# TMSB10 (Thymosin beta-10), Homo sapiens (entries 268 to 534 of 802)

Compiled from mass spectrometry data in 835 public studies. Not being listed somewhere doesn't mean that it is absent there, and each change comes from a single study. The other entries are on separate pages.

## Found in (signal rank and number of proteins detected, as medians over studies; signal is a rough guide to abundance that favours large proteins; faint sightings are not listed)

cerebral organoids | #660 of 6100 (6 studies, 180 to 1700)
Huh7 cells (Homo sapiens with Severe acute respiratory syndrome coronavirus 2) | #560 of 4200 (1 study)
DKFZ-BT66 cells | #650 of 5700 (1 study)
cerebral cortex | #370 of 1800 (2 studies, 140 to 610)
A549 cells (Homo sapiens with Simian adenovirus Y25 with Severe acute respiratory syndrome coronavirus 2) | #700 of 6400 (1 study)
HBEC3-KT cells | #610 of 4600 (1 study)
NB4 cells | #560 of 3800 (1 study)
carotid artery | #420 of 2200 (1 study)
MEG-01 cells | #800 of 7400 (1 study)
CCRF-CEM cells | #560 of 3600 (1 study)
HEK293 cells | #760 of 6600 (28 studies, middle half 300 to 2100)
SK-MEL-147 cells | #850 of 8000 (1 study)
MKN cells | #450 of 2200 (1 study)
iPSC-derived macrophages | #770 of 6400 (2 studies, 750 to 790)
breast milk | #210 of 460 (1 study)
THP-1 macrophages | #660 of 4400 (6 studies, 48 to 4100)
visceral adipose tissue | #460 of 2000 (2 studies, 420 to 490)
nasal secretions | #390 of 1400 (1 study)
U1 cells (Homo sapiens with Human immunodeficiency virus 1) | #840 of 6400 (1 study)
CHME3 cells | #640 of 3800 (1 study)
HFE145 cells | #510 of 2400 (1 study)
brainstem organoids | #590 of 3000 (1 study)
parietal cortex | #660 of 3700 (1 study)
SK-N-BE(2) cells (Homo sapiens with Human alphaherpesvirus 3) | #810 of 5600 (1 study)
differentiated neural progenitor cells | #840 of 5900 (1 study)
WM-266-4 cells | #540 of 2500 (1 study)
luminal progenitor cells | #840 of 5800 (1 study)
distal colon | #440 of 1600 (1 study)
UT-7 cells | #850 of 5900 (1 study)
proximal colon | #440 of 1600 (1 study)
SW480 cells | #900 of 6500 (7 studies, 180 to 4100)
Caco-2 cells | #770 of 4800 (4 studies, 140 to 2500)
22Rv1 cells | #810 of 5200 (5 studies, 110 to 3200)
saliva | #330 of 860 (4 studies, 290 to 350)
HT-1080 cells | #950 of 6900 (2 studies, 830 to 1100)
medulloblastoma tumor | #1000 of 8300 (1 study)
skin | #340 of 860 (5 studies, 240 to 940)
temporal lobe | #710 of 3800 (1 study)
BT-549 cells | #970 of 7000 (3 studies, 180 to 1300)
LPS141 cells | #950 of 6600 (1 study)
GP2d cells | #930 of 6200 (1 study)
HUVEC | #1000 of 7500 (4 studies, 120 to 2100)
white matter | #660 of 3100 (2 studies, 590 to 740)
RKO cells | #780 of 4200 (5 studies, 270 to 1400)
OV231 cells | #1000 of 7200 (1 study)
NCI-H23 cells | #890 of 5400 (2 studies, 840 to 950)
gingiva | #460 of 1400 (1 study)
SIG-M5 cells | #950 of 5800 (1 study)
MRC-5 cells (Homo sapiens with Simian adenovirus Y25 with Severe acute respiratory syndrome coronavirus 2) | #960 of 5900 (1 study)
NCM460 cells | #460 of 1300 (1 study)
breast cell lines | #620 of 2300 (1 study)
breast | #840 of 4200 (2 studies, 190 to 1500)
paraganglioma | #760 of 3500 (1 study)
HFF-1 cells (Homo sapiens with Monkeypox virus) | #710 of 3000 (1 study)
U937 cells | #990 of 5800 (5 studies, 250 to 3400)
iPSC-derived myoblasts | #990 of 5700 (1 study)
bone marrow plasma cells | #920 of 4900 (2 studies, 620 to 1200)
epithelium overlying fibroblastic foci | #660 of 2500 (1 study)
Burkitt lymphoma tumor | #920 of 4900 (1 study)
iPSC-derived neurons | #1200 of 7500 (4 studies, 6 to 2000)
foreskin fibroblasts | #730 of 3000 (3 studies, 160 to 3600)
NUGC-4 cells | #650 of 2300 (1 study)
prostate cancer cells | #1200 of 8400 (2 studies, 290 to 2200)
H1792 cells | #740 of 2900 (1 study)
OE33 cells | #930 of 4600 (2 studies, 26 to 1800)
hippocampus | #880 of 4100 (3 studies, 88 to 1600)
H4 cells | #1000 of 5100 (1 study)
blood platelets | #730 of 2600 (2 studies, 450 to 1000)
mesangial cells | #1200 of 6800 (1 study)
MM.1S cells | #1100 of 5400 (5 studies, 22 to 4100)
skeletal muscle myotubes | #860 of 3400 (2 studies, 28 to 1700)
U251 cells | #1100 of 5700 (2 studies, 580 to 1700)
dermal lymphatic endothelial cells | #1000 of 4600 (1 study)
coronary artery endothelial cells | #1000 of 4700 (3 studies, 450 to 1900)
soleus muscle | #1100 of 5800 (1 study)
ME-1 cells | #1100 of 5800 (1 study)
left ventricle | #1100 of 5800 (2 studies, 560 to 1700)
hepatic progenitor cells | #880 of 3400 (1 study)
iPSC-derived cardiac cells | #1300 of 6800 (1 study)
induced pluripotent stem cells | #1300 of 7700 (13 studies, middle half 910 to 2900)
cortical organoids | #1100 of 4800 (3 studies, 120 to 2800)
lung alveoli | #630 of 1700 (1 study)
fibroblastic foci | #690 of 2000 (2 studies, 620 to 760)
2102Ep cells | #880 of 3200 (1 study)
MDA-MB-231 cells | #990 of 4100 (24 studies, middle half 170 to 2100)
NCI-H2030 cells | #1200 of 5600 (2 studies, 290 to 2000)
mesenchymal stem cells | #1300 of 6900 (2 studies, 130 to 2500)
HSC-6 cells | #890 of 3200 (1 study)
OE19 cells | #900 of 3200 (1 study)
A375 cells | #1200 of 5500 (9 studies, middle half 610 to 1700)
honeycomb cyst airway | #940 of 3500 (1 study)
anus | #800 of 2600 (1 study)
K562 cells | #1300 of 7000 (11 studies, middle half 540 to 3800)
terminal ileum | #630 of 1500 (1 study)
SUP-T1 cells | #900 of 3100 (1 study)
occipital cortex | #1000 of 3800 (1 study)
A2780 cells | #1400 of 7300 (3 studies, 430 to 2700)
transplanted colon organoids | #1100 of 4700 (1 study)
sonicate fluid | #710 of 1900 (2 studies, 99 to 1300)
Caco-2 cells (Homo sapiens with Severe acute respiratory syndrome coronavirus 2) | #1300 of 6100 (2 studies, 350 to 2300)
Huh7 cells (Homo sapiens with Poliovirus) | #720 of 1800 (1 study)
peripheral blood AML blasts | #1300 of 5500 (1 study)
hepatocyte-like cells | #980 of 3300 (1 study)
CD4+ CAR-T cells | #1200 of 5100 (1 study)
Ishikawa cells | #1300 of 5400 (2 studies, 970 to 1600)
podocytes | #860 of 2400 (1 study)
KG-1a cells | #1400 of 6000 (1 study)
H460 cells | #1400 of 6500 (1 study)
diffuse intrinsic pontine glioma cells | #900 of 2600 (1 study)
mature scar | #670 of 1400 (1 study)
A431 cells | #1600 of 8000 (2 studies, 1100 to 2100)
right atrium | #1300 of 5200 (1 study)
MKN45 cells | #890 of 2400 (1 study)
SCC-25 cells | #1000 of 3300 (1 study)
alveoli | #680 of 1400 (1 study)
head and neck squamous cell carcinoma tumor | #1800 of 9200 (1 study)
medulla oblongata | #990 of 2900 (1 study)
RPTEC/TERT1 cells | #1100 of 3300 (2 studies, 76 to 2000)
cancer-associated fibroblasts | #1500 of 6400 (1 study)
prostate | #930 of 2500 (2 studies, 790 to 1100)
MFM223 and MDA-MB-231 cells | #1500 of 6900 (1 study)
SKM-1 cells | #1400 of 6000 (1 study)
metastatic pancreatic ductal adenocarcinoma tumor | #1600 of 7000 (1 study)
Huh7 cells (Homo sapiens with Zika virus) | #800 of 1800 (1 study)
WPMY-1 cells | #1000 of 3100 (1 study)
brain | #1200 of 4300 (4 studies, 1100 to 2800)
trophectoderm-like cells | #1800 of 8600 (1 study)
QBI-293 cells | #1600 of 7000 (1 study)
NALM-6 cells | #1800 of 8100 (1 study)
gastric tumor tissue immune cells | #800 of 1600 (1 study)
AML cells | #1600 of 6300 (2 studies, 110 to 3000)
SW1463 cells | #1800 of 8600 (1 study)
iPSC-derived dopaminergic neurons | #1900 of 8800 (1 study)
SD-1 cells | #1500 of 5700 (1 study)
small airway | #1000 of 2600 (1 study)
embryonic stem cells | #1700 of 7200 (3 studies, 65 to 2300)
PC-3 cells | #1800 of 7200 (4 studies, 310 to 4800)
urothelial tumor cells | #1300 of 3700 (1 study)
meningioma | #870 of 1600 (2 studies, 580 to 1200)
A549 cells (Homo sapiens with Human adenovirus C serotype 5) | #1600 of 5600 (1 study)
colorectal cancer organoids | #1700 of 6200 (3 studies, 8 to 4200)
germinal vesicle oocytes | #1700 of 6000 (1 study)
adipocytes | #1300 of 3700 (2 studies, 800 to 1900)
induced neurons | #1800 of 6400 (3 studies, 710 to 2600)
SiHa cells (Homo sapiens with Human papillomavirus type 16) | #1400 of 3900 (1 study)
endothelial cells | #1500 of 4300 (1 study)
iPSC-derived astrocytes | #1700 of 6100 (2 studies, 290 to 3200)
pancreatic neuroendocrine neoplasm | #1900 of 7000 (1 study)
cardiac organoids | #1800 of 6600 (1 study)
substantia nigra | #1600 of 5000 (2 studies, 1000 to 2200)
HAP1 cells | #1800 of 6300 (5 studies, 94 to 3800)
SeAx cells | #1400 of 3500 (1 study)
dental plaque (microbial community with Homo sapiens) | #1200 of 2500 (1 study)
Huh7 cells (Homo sapiens with Dengue virus) | #990 of 1800 (1 study)
medulloblastoma | #2000 of 7700 (2 studies, 1000 to 3100)
internal thoracic artery endothelial cells | #1300 of 3000 (1 study)
Ramos cells | #1700 of 5500 (2 studies, 1400 to 2100)
hTERT RPE-1 cells | #2100 of 7800 (2 studies, 690 to 3500)
PNT1A cells | #1700 of 5300 (1 study)
HMy2.C1R cells | #2100 of 7700 (1 study)
gastric tumor stroma | #950 of 1500 (1 study)
macrophages | #1500 of 3900 (1 study)
kidney tubules | #1700 of 5000 (1 study)
MCF7-TR cells | #880 of 1300 (1 study)
RC-K8 cells | #2200 of 7800 (1 study)
iPSC-derived retinal pigment epithelium | #2200 of 7600 (1 study)
EBC-1 cells | #1800 of 5000 (2 studies, 180 to 3400)
peripheral blood leukemia cells | #1900 of 5600 (3 studies, 1300 to 3500)
T2 cells | #1800 of 4700 (1 study)
iPS cells | #1500 of 3400 (3 studies, 300 to 2300)
kidney | #1800 of 4700 (2 studies, 570 to 3000)
MEL202 R625G-DEG cells | #2300 of 7900 (1 study)
acute myeloid leukemia cells | #1700 of 4300 (1 study)
cerebellum | #1700 of 3900 (1 study)
placental villi (Homo sapiens with Zika virus) | #1500 of 3200 (1 study)
myospheres | #1300 of 2500 (1 study)
seminal vesicle | #1100 of 1800 (1 study)
2-cell embryo | #2100 of 6100 (1 study)
nasal mucosa | #1700 of 4000 (1 study)
mature monocyte-derived dendritic cells | #1700 of 3800 (1 study)
Patu-T cells | #1400 of 2800 (1 study)
T-REx-293 cells | #2600 of 8900 (1 study)
RPMI-8226 cells | #2200 of 6200 (2 studies, 930 to 3400)
glomeruli | #1700 of 3800 (2 studies, 1100 to 2400)
SUIT-2.028 cells | #1200 of 1700 (1 study)
VL-17A cells | #2200 of 6100 (1 study)
cortical plate | #1400 of 2600 (1 study)
kidney organoids | #1800 of 4200 (1 study)
hepatocyte spheroids | #1600 of 3400 (2 studies, 860 to 2400)
aortic smooth muscle cells | #2100 of 5300 (1 study)
uterine fluid | #1400 of 2400 (1 study)
placental villi | #1600 of 3200 (1 study)
premotor cortex | #1700 of 3700 (1 study)
SNU-C5 cells (Homo sapiens with Escherichia coli) | #2800 of 9100 (1 study)
thyroid | #1400 of 2200 (1 study)
urothelial tumoroids | #1800 of 3800 (1 study)
ReN-derived astrocytes | #1400 of 2300 (1 study)
SaOS-2 cells | #2100 of 5400 (2 studies, 1500 to 2700)
A549 cells (Homo sapiens with Severe acute respiratory syndrome coronavirus 2) | #2000 of 4500 (3 studies, 300 to 3400)
A549-hACE2 cells | #2400 of 6700 (1 study)
LGG275 astrocytoma cells | #2200 of 5300 (1 study)
A673 cells | #2400 of 6300 (1 study)
tumor | #2400 of 6200 (1 study)
H4 neuroglioma cells | #1800 of 3500 (1 study)
HLE-B3 cells | #2100 of 4600 (1 study)
NCI-H838 cells | #1700 of 3100 (1 study)
heart | #1900 of 3600 (2 studies, 1000 to 2700)
SCaBER cells | #2300 of 5400 (1 study)
A549-hACE2 cells (Homo sapiens with Severe acute respiratory syndrome coronavirus 2) | #2600 of 6700 (1 study)
SK-HEP-1 cells | #1900 of 3600 (1 study)
lung tumor | #2300 of 5300 (2 studies, 720 to 3900)
RERF-LC-KJ cells | #1800 of 3300 (1 study)
SNU-C5 cells | #2900 of 8000 (1 study)
neuroblastoma cells | #1600 of 2300 (2 studies, 530 to 2600)
rectal cancer | #2100 of 4000 (1 study)
middle temporal gyrus | #1900 of 3200 (1 study)
SU.86.86 cells | #3000 of 7900 (1 study)
Calu-3 cells (Homo sapiens with Severe acute respiratory syndrome coronavirus 2) | #2900 of 7400 (1 study)
exocrine pancreas parenchyma | #1700 of 2500 (1 study)
MOLT-4 cells | #2400 of 5000 (1 study)
fibroblasts (Homo sapiens with Murine respirovirus) | #2900 of 7300 (1 study)
EGI-1 cells | #2600 of 5800 (1 study)
melanoma | #3000 of 7300 (3 studies, 530 to 4200)
IMR-90 cells | #3000 of 7500 (1 study)
ABC-1 cells | #2000 of 3300 (1 study)
COR-L24 cells | #3300 of 8500 (1 study)
pancreas | #2600 of 5500 (2 studies, 1200 to 4000)
cardiac fibroblasts | #2300 of 3900 (1 study)
ovarian clear cell carcinoma cells | #2900 of 6100 (1 study)
heart left ventricle | #2700 of 5600 (2 studies, 1900 to 3600)
monocyte-derived mature dendritic cells | #2300 of 3900 (1 study)
leukemic stem/progenitor cells | #3400 of 7800 (1 study)
cultured cancer cells | #3600 of 8300 (1 study)
iPSC-derived neural cells | #3600 of 8300 (1 study)
KYSE-270 cells | #3600 of 8300 (1 study)
fibroblasts (Homo sapiens with human cytomegalovirus) | #3200 of 6600 (1 study)
valve interstitial cells | #3400 of 7600 (1 study)
1BR3-hTERT cells | #3500 of 7400 (1 study)
prefrontal cortex | #2900 of 5100 (2 studies, 180 to 5600)
HFFF-TERT fibroblasts (Homo sapiens with Human betaherpesvirus 5) | #3400 of 7000 (2 studies, 2700 to 4200)
hepatocytes | #2600 of 4100 (1 study)
HFFF-TERT fibroblasts (Homo sapiens with human cytomegalovirus) | #3500 of 7300 (1 study)
VCaP cells | #3300 of 6300 (2 studies, 2000 to 4600)
kidney tubulointerstitium | #3400 of 6800 (1 study)
monocyte-derived mature dendritic cells (Homo sapiens with Human alphaherpesvirus 2) | #2600 of 3800 (1 study)
adrenal gland | #3000 of 4900 (2 studies, 2500 to 3500)
TT cells | #3800 of 8100 (1 study)
ovarian carcinoma | #2800 of 4400 (1 study)
HFFF-TERT fibroblasts (Homo sapiens with Vaccinia virus) | #3600 of 6900 (2 studies, 2400 to 4800)
fibroblasts | #3500 of 6800 (3 studies, 740 to 3700)
monocyte-derived mature dendritic cells (Homo sapiens with Human alphaherpesvirus 1) | #2700 of 3900 (1 study)
HFFF-TERT fibroblasts | #3600 of 6900 (2 studies, 2200 to 5000)
cancer cell lines | #3600 of 6900 (2 studies, 2400 to 4900)
Calu-3 cells | #3700 of 7400 (1 study)
induced hepatocytes | #3400 of 5900 (1 study)
iPSC-derived endothelial cells | #3600 of 6700 (1 study)
liver sinusoidal endothelial cells | #3700 of 6800 (1 study)
midbrain organoids | #3000 of 4400 (2 studies, 1700 to 4200)
retinal pigment epithelium | #3800 of 7100 (1 study)
iPSC-derived neuronal cells | #4000 of 7600 (1 study)
A375R cells | #3600 of 5600 (1 study)
mobilized peripheral blood CD34+ cells | #4500 of 8300 (1 study)
K029A cells | #3900 of 6300 (1 study)
embryoid bodies | #4200 of 7200 (1 study)
kidney tubular epithelial cells | #4800 of 9200 (1 study)
1321N1 cells | #5300 of 11000 (1 study)
CD8+ CAR-T cells | #4100 of 6400 (1 study)